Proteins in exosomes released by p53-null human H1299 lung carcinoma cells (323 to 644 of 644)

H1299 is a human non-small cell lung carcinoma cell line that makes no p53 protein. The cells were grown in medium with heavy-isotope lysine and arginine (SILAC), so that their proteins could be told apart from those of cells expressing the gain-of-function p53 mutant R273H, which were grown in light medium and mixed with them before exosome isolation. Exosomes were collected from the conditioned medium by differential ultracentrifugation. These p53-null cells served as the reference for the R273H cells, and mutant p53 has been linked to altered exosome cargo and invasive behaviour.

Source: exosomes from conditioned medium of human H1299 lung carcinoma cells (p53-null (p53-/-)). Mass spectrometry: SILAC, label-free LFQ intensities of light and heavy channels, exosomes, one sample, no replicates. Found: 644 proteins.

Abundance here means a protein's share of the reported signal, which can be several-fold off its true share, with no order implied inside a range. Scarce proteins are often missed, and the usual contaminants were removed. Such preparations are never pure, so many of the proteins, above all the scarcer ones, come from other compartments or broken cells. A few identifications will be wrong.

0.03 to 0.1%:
  ACTR3 [P61158]  usual location: cytoplasm and cytoskeleton
  ADAM9 [Q13443]  usual location: cell membrane and secreted
  ALCAM [Q13740]  usual location: cell membrane and cell projection
  CACYBP [Q9HB71]  usual location: nucleus and cytoplasm
  CAND1 [Q86VP6]  usual location: cytoplasm and nucleus
  CAPNS1 [P04632]  usual location: cytoplasm and cell membrane
  CMPK1 [P30085]  usual location: nucleus and cytoplasm
  CNN2 [Q99439]
  COL12A1 [Q99715]  usual location: secreted and extracellular space
  COLGALT1 [Q8NBJ5]  usual location: endoplasmic reticulum
  CSE1L [P55060]  usual location: cytoplasm and nucleus
  CUL4B [Q13620]  usual location: cytoplasm and nucleus
  DARS1 [P14868]  usual location: cytoplasm and cytosol
  DDX21 [Q9NR30]  usual location: nucleus and nucleolus
  DDX5 [P17844]  usual location: nucleus and nucleolus
  DHX9 [Q08211]  usual location: nucleus and nucleoplasm
  EEF1B2 [P24534]
  EEF1D [P29692]  usual location: nucleus
  EIF3E [P60228]  usual location: cytoplasm and nucleus
  EIF3I [Q13347]  usual location: cytoplasm
  EIF4B [P23588]
  ERBIN [Q96RT1]  usual location: cell junction and hemidesmosome
  F11R [Q9Y624]  usual location: cell junction and tight junction
  FARP1 [Q9Y4F1]  usual location: cell membrane and synapse
  FHL2 [Q14192]  usual location: cytoplasm and nucleus
  FUBP1 [Q96AE4]  usual location: nucleus
  GLUD1/GLUD2 [P00367]  usual location: mitochondrion and endoplasmic reticulum
  HADHA [P40939]  usual location: mitochondrion
  HNRNPL [P14866]  usual location: nucleus and nucleoplasm
  HYOU1 [Q9Y4L1]  usual location: endoplasmic reticulum
  IDH1 [O75874]  usual location: cytoplasm and cytosol
  ITGA2 [P17301]  usual location: membrane
  JUP [P14923]  usual location: cell junction and adherens junction
  KLC1 [Q07866]  usual location: cell projection and growth cone
  KRT7 [P08729]  usual location: cytoplasm
  LAP3 [P28838]  usual location: cytoplasm
  LMNB2 [Q03252]  usual location: nucleus
  LOXL2 [Q9Y4K0]  usual location: secreted and extracellular space
  M6PR [P20645]  usual location: lysosome
  MACF1 [Q9UPN3]  usual location: cytoplasm and cytoskeleton
  MAP1B [P46821]  usual location: cytoplasm and cytoskeleton
  MATR3 [P43243]  usual location: nucleus
  MCAM [P43121]  usual location: membrane
  MYO1B [O43795]
  PACSIN2 [Q9UNF0]  usual location: cytoplasm and cytoskeleton
  PARP1 [P09874]  usual location: chromosome and nucleus
  PEPD [P12955]
  PFKP [Q01813]  usual location: cytoplasm
  PGM3 [O95394]
  PODXL [O00592]  usual location: apical cell membrane and cell projection
  PRKDC [P78527]  usual location: nucleus and nucleolus
  PSMA7 [O14818]  usual location: cytoplasm and nucleus
  PSMC5 [P62195]  usual location: cytoplasm and nucleus
  RAB5C [P51148]  usual location: cell membrane and early endosome membrane
  RHEB [Q15382]  usual location: endomembrane system and lysosome
  RPL24 [P83731]  usual location: cytoplasm
  RPS7 [P62081]  usual location: cytoplasm and cytoskeleton
  RUVBL1 [Q9Y265]  usual location: nucleus and nucleoplasm
  SARNP [P82979]  usual location: nucleus
  SEC61B [P60468]  usual location: endoplasmic reticulum
  SEPTIN9 [Q9UHD8]  usual location: cytoplasm and cytoskeleton
  SERBP1 [Q8NC51]  usual location: cytoplasm and nucleus
  SKP1 [P63208]
  SLC25A5/SLC25A6/SLC25A4 [P05141]  usual location: mitochondrion and membrane
  SRGAP2 [O75044]  usual location: cell membrane and cell projection
  SRSF1 [Q07955]  usual location: cytoplasm and nucleus
  SSB [P05455]  usual location: nucleus
  SSBP1 [Q04837]  usual location: mitochondrion
  STK10 [O94804]  usual location: cell membrane
  TAF15/FUS [Q92804]  usual location: nucleus and cytoplasm
  TNPO1/TNPO2 [Q92973]  usual location: cytoplasm and nucleus
  UQCRC2 [P22695]  usual location: mitochondrion
  VASP [P50552]  usual location: cytoplasm and cytoskeleton
  WARS1 [P23381]  usual location: cytoplasm
  YARS1 [P54577]  usual location: cytoplasm and nucleus

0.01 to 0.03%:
  AARS1 [P49588]  usual location: cytoplasm and nucleus
  ABCF1 [Q8NE71]  usual location: cytoplasm and nucleus
  ABR [Q12979]  usual location: cell projection and dendritic spine
  ACAT2 [Q9BWD1]  usual location: cytoplasm and cytosol
  ACTR2 [P61160]  usual location: cytoplasm and cytoskeleton
  ADAM17 [P78536]  usual location: cell membrane
  ADRM1 [Q16186]  usual location: cytoplasm and nucleus
  ADSS2 [P30520]  usual location: cytoplasm and mitochondrion
  AFDN [P55196]  usual location: cell junction and adherens junction
  AHSA1 [O95433]  usual location: cytoplasm and cytosol
  ALDH2 [P05091]  usual location: mitochondrion
  ALDH9A1 [P49189]  usual location: cytoplasm and cytosol
  AP2M1 [Q96CW1]  usual location: cell membrane and membrane
  APEX1 [P27695]  usual location: nucleus and nucleolus
  APOE [P02649]  usual location: secreted and extracellular space
  APP [P05067]  usual location: cell membrane and membrane
  APRT [P07741]  usual location: cytoplasm
  ARHGAP17 [Q68EM7]  usual location: membrane and cytoplasm
  ARL8B/ARL8A [Q9NVJ2]  usual location: late endosome membrane and lysosome
  ATIC [P31939]  usual location: cytoplasm and cytosol
  ATP6V0D1 [P61421]  usual location: membrane and lysosome
  ATP6V1A [P38606]  usual location: cytoplasm and cytosol
  ATP6V1E2/ATP6V1E1 [Q96A05]
  ATP6V1G1/ATP6V1G2 [O75348]  usual location: apical cell membrane
  ATXN10 [Q9UBB4]  usual location: cytoplasm and perinuclear region
  ATXN2L [Q8WWM7]  usual location: membrane and cytoplasm
  BAIAP2L1 [Q9UHR4]  usual location: cytoplasm and cytoskeleton
  CAD [P27708]  usual location: cytoplasm and nucleus
  CAPG [P40121]  usual location: nucleus and cytoplasm
  CAPZA2 [P47755]
  CAST [P20810]
  CBR1 [P16152]  usual location: cytoplasm
  CCDC50 [Q8IVM0]  usual location: cytoplasm
  CHCHD3 [Q9NX63]  usual location: mitochondrion and cytoplasm
  CHMP4A [Q9BY43]  usual location: cytoplasmic vesicle membrane and late endosome membrane
  CKAP5 [Q14008]  usual location: cytoplasm and cytoskeleton
  CLTA [P09496]  usual location: cytoplasmic vesicle membrane and membrane
  CNDP2 [Q96KP4]  usual location: cytoplasm
  COPB1 [P53618]  usual location: cytoplasm and Golgi
  COPG1 [Q9Y678]  usual location: cytoplasm and Golgi
  DBNL [Q9UJU6]  usual location: cytoplasm and cytoskeleton
  DCTN3 [O75935]  usual location: cytoplasm and cytoskeleton
  DDX17 [Q92841]  usual location: nucleus and nucleolus
  DDX19A/DDX19B [Q9NUU7]  usual location: cytoplasm and nucleus
  DHCR7 [Q9UBM7]  usual location: endoplasmic reticulum
  DNAJB11 [Q9UBS4]  usual location: endoplasmic reticulum
  DNAJC10 [Q8IXB1]  usual location: endoplasmic reticulum
  DNAJC7 [Q99615]  usual location: cytoplasm and nucleus
  DYNC1LI2 [O43237]  usual location: cytoplasm and cytoskeleton
  EEA1 [Q15075]  usual location: cytoplasm and early endosome membrane
  EHBP1L1 [Q8N3D4]  usual location: endosome
  EIF3B [P55884]  usual location: cytoplasm and stress granule
  EIF3G [O75821]  usual location: cytoplasm and nucleus
  EIF3J [O75822]  usual location: cytoplasm
  EIF4G1 [Q04637]  usual location: cytoplasm and nucleus
  EIF4G2 [P78344]
  EIF5B [O60841]  usual location: cytoplasm
  ERLIN1/ERLIN2 [O75477]  usual location: endoplasmic reticulum
  FHL1 [Q13642]  usual location: cytoplasm and nucleus
  FMNL3 [Q8IVF7]  usual location: cytoplasm and cell membrane
  GARS1 [P41250]  usual location: cytoplasm and cell projection
  GART [P22102]
  GCN1 [Q92616]  usual location: cytoplasm
  GLOD4 [Q9HC38]  usual location: mitochondrion
  GLRX3 [O76003]  usual location: cytoplasm and cytosol
  GMPS [P49915]  usual location: cytoplasm and cytosol
  GOT1 [P17174]  usual location: cytoplasm
  GPRIN1 [Q7Z2K8]  usual location: cell membrane and cell projection
  GPS1 [Q13098]  usual location: cytoplasm and nucleus
  GRB2 [P62993]  usual location: nucleus and cytoplasm
  GSTO1 [P78417]  usual location: cytoplasm and cytosol
  H2AC18/H2AC11/H2AJ/… [Q6FI13]  usual location: nucleus and chromosome
  HADH [Q16836]  usual location: mitochondrion
  HADHB [P55084]  usual location: mitochondrion and endoplasmic reticulum
  HARS1 [P12081]  usual location: cytoplasm
  HDLBP [Q00341]  usual location: cytoplasm and nucleus
  HGS [O14964]  usual location: cytoplasm and early endosome membrane
  HIP1R [O75146]  usual location: cytoplasm and perinuclear region
  HMGN1 [P05114]  usual location: nucleus and cytoplasm
  HNRNPD [Q14103]  usual location: nucleus and cytoplasm
  HNRNPUL2 [Q1KMD3]  usual location: nucleus
  HSD17B12 [Q53GQ0]  usual location: endoplasmic reticulum
  HSD17B4 [P51659]  usual location: peroxisome
  IGF2BP2 [Q9Y6M1]  usual location: nucleus and cytoplasm
  IGF2BP3 [O00425]  usual location: nucleus and cytoplasm
  JAM3 [Q9BX67]  usual location: cell membrane and cell junction
  KHSRP [Q92945]  usual location: nucleus and cytoplasm
  KPNA2 [P52292]  usual location: cytoplasm and nucleus
  KTN1 [Q86UP2]  usual location: endoplasmic reticulum
  LAMB1 [P07942]  usual location: secreted and extracellular space
  LAMC1 [P11047]  usual location: secreted and extracellular space
  LARS1 [Q9P2J5]  usual location: cytoplasm
  LIMA1 [Q9UHB6]  usual location: cytoplasm and cell junction
  LLGL1 [Q15334]  usual location: early endosome membrane and Golgi
  LRPPRC [P42704]  usual location: mitochondrion and nucleus
  LRRC59 [Q96AG4]  usual location: microsome membrane and endoplasmic reticulum
  MAP4K4 [O95819]  usual location: cytoplasm
  MAPRE1 [Q15691]  usual location: cytoplasm and cytoskeleton
  MARS1 [P56192]  usual location: cytoplasm and cytosol
  MCM3 [P25205]  usual location: nucleus and chromosome
  MCM6 [Q14566]  usual location: nucleus and chromosome
  MCM7 [P33993]  usual location: nucleus and chromosome
  MMRN2 [Q9H8L6]  usual location: secreted and extracellular space
  MTDH [Q86UE4]  usual location: endoplasmic reticulum and nucleus
  MVD [P53602]  usual location: cytoplasm
  MYH10 [P35580]  usual location: cell projection and lamellipodium
  NAP1L4 [Q99733]  usual location: nucleus and cytoplasm
  NASP [P49321]  usual location: cytoplasm and nucleus
  NCAPH [Q15003]  usual location: nucleus and cytoplasm
  NCKAP1 [Q9Y2A7]  usual location: cell membrane and cell projection
  NF2 [P35240]  usual location: cell projection and filopodium membrane
  NOLC1 [Q14978]  usual location: nucleus and nucleolus
  NOMO2/NOMO1/NOMO3 [Q5JPE7]  usual location: endoplasmic reticulum
  NUCB1 [Q02818]  usual location: Golgi and cytoplasm
  P3H1 [Q32P28]  usual location: endoplasmic reticulum and secreted
  PAFAH1B1 [P43034]  usual location: cytoplasm and cytoskeleton
  PAICS [P22234]
  PGM2 [Q96G03]  usual location: cytoplasm and cytosol
  PI4KA [P42356]  usual location: cytoplasm and cell membrane
  PIP5K1A [Q99755]  usual location: cell membrane and cytoplasm
  PITPNB [P48739]  usual location: Golgi and endoplasmic reticulum
  PKP4 [Q99569]  usual location: cell junction and desmosome
  PLXNA1 [Q9UIW2]  usual location: cell membrane
  PPM1G [O15355]  usual location: cytoplasm and membrane
  PPP1CB [P62140]  usual location: cytoplasm and nucleus
  PRKAA1 [Q13131]  usual location: cytoplasm and nucleus
  PRKAR2A [P13861]  usual location: cytoplasm and cell membrane
  PRNP [P04156]  usual location: cell membrane and Golgi
  PRPF8 [Q6P2Q9]  usual location: nucleus
  PSEN1/PSEN2 [P49768]  usual location: endoplasmic reticulum and Golgi
  PSMB1 [P20618]  usual location: cytoplasm and nucleus
  PSMC2 [P35998]  usual location: cytoplasm
  PTK7 [Q13308]  usual location: membrane and cell junction
  PXDN [Q92626]  usual location: secreted and extracellular space
  RAB12 [Q6IQ22]  usual location: recycling endosome membrane and lysosome
  RAP1GDS1 [P52306]  usual location: cytoplasm and cytosol
  RASA3 [Q14644]  usual location: cell membrane
  RBX1 [P62877]  usual location: cytoplasm and nucleus
  RDH11 [Q8TC12]  usual location: endoplasmic reticulum
  S100A16 [Q96FQ6]  usual location: nucleus and nucleolus
  SBDS [Q9Y3A5]  usual location: cytoplasm and nucleus
  SDC1 [P18827]  usual location: membrane and secreted
  SEC31A [O94979]  usual location: cytoplasm and cytoplasmic vesicle
  SEPTIN8 [Q92599]  usual location: cytoplasm and cytoskeleton
  SIRPA/SIRPG/SIRPB1 [P78324]  usual location: membrane
  SLC30A1 [Q9Y6M5]  usual location: cell membrane and basolateral cell membrane
  SLC3A2 [P08195]  usual location: apical cell membrane and cell membrane
  SLC5A3 [P53794]  usual location: apical cell membrane and basolateral cell membrane
  SMC4 [Q9NTJ3]  usual location: nucleus and cytoplasm
  SNAP29 [O95721]  usual location: cytoplasm and Golgi
  SNRNP200 [O75643]  usual location: nucleus
  SNX2 [O60749]  usual location: early endosome membrane and cell projection
  SNX6/SNX5 [Q9UNH7]  usual location: early endosome and early endosome membrane
  SRP68 [Q9UHB9]  usual location: cytoplasm and nucleus
  SRP72 [O76094]  usual location: cytoplasm and endoplasmic reticulum
  SRPRB [Q9Y5M8]  usual location: endoplasmic reticulum
  SRRM2 [Q9UQ35]  usual location: nucleus
  SRSF6/SRSF4 [Q13247]  usual location: nucleus
  STX12 [Q86Y82]  usual location: endosome membrane and Golgi
  SUGT1 [Q9Y2Z0]  usual location: cytoplasm and nucleus
  SUPT16H [Q9Y5B9]  usual location: nucleus and chromosome
  SWAP70 [Q9UH65]  usual location: cytoplasm and cell membrane
  TARDBP [Q13148]  usual location: nucleus and cytoplasm
  TARS1 [P26639]  usual location: cytoplasm
  TBCB [Q99426]  usual location: cytoplasm and cytoskeleton
  TGFBR2 [P37173]  usual location: cell membrane and membrane raft
  TIMM8B [Q9Y5J9]  usual location: mitochondrion
  TOP1 [P11387]  usual location: nucleus and nucleolus
  TOR1AIP1 [Q5JTV8]  usual location: nucleus
  TPR [P12270]  usual location: nucleus and nuclear pore complex
  TTN [Q8WZ42]  usual location: cytoplasm and nucleus
  TWF2 [Q6IBS0]  usual location: cytoplasm and cytoskeleton
  TXNL1 [O43396]  usual location: cytoplasm and nucleus
  UBL5 [Q9BZL1]  usual location: cytoplasm and nucleus
  UGDH [O60701]
  UGGT1 [Q9NYU2]  usual location: endoplasmic reticulum
  UQCRC1 [P31930]  usual location: mitochondrion
  USO1 [O60763]  usual location: cytoplasm and cytosol
  VARS1 [P26640]
  VAT1 [Q99536]  usual location: cytoplasm and mitochondrion
  VPS37B [Q9H9H4]  usual location: late endosome membrane
  XPO1 [O14980]  usual location: cytoplasm and nucleus
  YBX3 [P16989]  usual location: cytoplasm and nucleus
  YKT6 [O15498]  usual location: cytoplasm and cytosol
  ZC3HAV1 [Q7Z2W4]  usual location: cytoplasm and nucleus
  ZDHHC5 [Q9C0B5]  usual location: cell membrane and synapse

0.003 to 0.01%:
  AGRN [O00468]  usual location: secreted and extracellular space
  AP1B1 [Q10567]  usual location: Golgi and cytoplasmic vesicle
  ARCN1 [P48444]  usual location: cytoplasm and Golgi
  ASNS [P08243]
  CCAR2 [Q8N163]  usual location: nucleus and cytoplasm
  CIT [O14578]  usual location: cytoplasm
  COPS2 [P61201]  usual location: cytoplasm and nucleus
  CRIM1 [Q9NZV1]  usual location: secreted and cell membrane
  CTDSPL [O15194]  usual location: nucleus
  DCUN1D3 [Q8IWE4]  usual location: cell membrane and cytoplasm
  DDX24 [Q9GZR7]  usual location: cytoplasm and nucleus
  DENR [O43583]  usual location: cytoplasm
  FARSA [Q9Y285]  usual location: cytoplasm
  GBE1 [Q04446]
  H1-3 [P16402]  usual location: nucleus and chromosome
  HOMER3 [Q9NSC5]  usual location: cytoplasm and postsynaptic density
  IDH2 [P48735]  usual location: mitochondrion
  INCENP [Q9NQS7]  usual location: nucleus and chromosome
  KIF20A [O95235]  usual location: Golgi and cytoplasm
  KIRREL1 [Q96J84]  usual location: cell membrane
  MAGED2 [Q9UNF1]
  MAPK1 [P28482]  usual location: cytoplasm and cytoskeleton
  MCM4 [P33991]  usual location: nucleus and chromosome
  NPEPPS/NPEPPSL1 [P55786]  usual location: cytoplasm and cytosol
  NSUN2 [Q08J23]  usual location: nucleus and nucleolus
  NUMB [P49757]  usual location: cell membrane and endosome membrane
  NUP93 [Q8N1F7]  usual location: nucleus and nuclear pore complex
  PAK4/PAK5 [O96013]  usual location: cytoplasm
  PHACTR4 [Q8IZ21]  usual location: cytoplasm and cell projection
  PML [P29590]  usual location: nucleus and nucleoplasm
  PPFIBP1 [Q86W92]  usual location: cytoplasm and cell cortex
  PPP2CB [P62714]  usual location: cytoplasm and nucleus
  PPP2R2A/PPP2R2B/PPP2R2C [P63151]
  PRMT1/PRMT8 [Q99873]  usual location: nucleus and nucleoplasm
  PSMB6 [P28072]  usual location: cytoplasm and nucleus
  QARS1 [P47897]  usual location: cytoplasm and cytosol
  RAB21 [Q9UL25]  usual location: endoplasmic reticulum and Golgi
  RAB32/RAB29/RAB38 [Q13637]  usual location: mitochondrion and cytoplasmic vesicle
  RAB34 [Q9BZG1]  usual location: cytoplasm and Golgi
  ROCK2 [O75116]  usual location: cytoplasm and cell membrane
  RPS15 [P62841]  usual location: cytoplasm
  RRP1 [P56182]  usual location: nucleus and nucleolus
  SAE1 [Q9UBE0]  usual location: nucleus
  SCAMP3 [O14828]  usual location: membrane
  SF3B2 [Q13435]  usual location: nucleus
  SGTA [O43765]  usual location: cytoplasm and nucleus
  SLC12A2 [P55011]  usual location: basolateral cell membrane
  SMC2 [O95347]  usual location: nucleus and cytoplasm
  SMC3 [Q9UQE7]  usual location: nucleus and chromosome
  SNW1 [Q13573]  usual location: nucleus
  SYNCRIP/HNRNPR [O60506]  usual location: cytoplasm and microsome
  THRAP3 [Q9Y2W1]  usual location: nucleus and nucleoplasm
  TNFAIP8 [O95379]  usual location: cytoplasm
  TRIO [O75962]  usual location: cytoplasm and cell projection
  TSPAN9 [O75954]  usual location: membrane
  UBE2I [P63279]  usual location: nucleus and cytoplasm
  UBE2M [P61081]
  VPS35 [Q96QK1]  usual location: cytoplasm and membrane

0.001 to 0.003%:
  CAPN1 [P07384]  usual location: cytoplasm and cell membrane
  INSR [P06213]  usual location: cell membrane and late endosome
  PRPF40A [O75400]  usual location: nucleus